**gyrA DNA gyrase subunit A in Haloferax volcanii**

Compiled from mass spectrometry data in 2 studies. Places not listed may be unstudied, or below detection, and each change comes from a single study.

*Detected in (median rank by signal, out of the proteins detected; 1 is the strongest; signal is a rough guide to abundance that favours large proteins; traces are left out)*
cultured cells [#200 of 2200 (1 study)]

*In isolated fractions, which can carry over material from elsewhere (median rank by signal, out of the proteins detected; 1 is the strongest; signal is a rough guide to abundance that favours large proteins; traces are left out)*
cultured cells, soluble fraction [#340 of 2200 (1 study)]
cultured cells, membranes [#600 of 2200 (1 study)]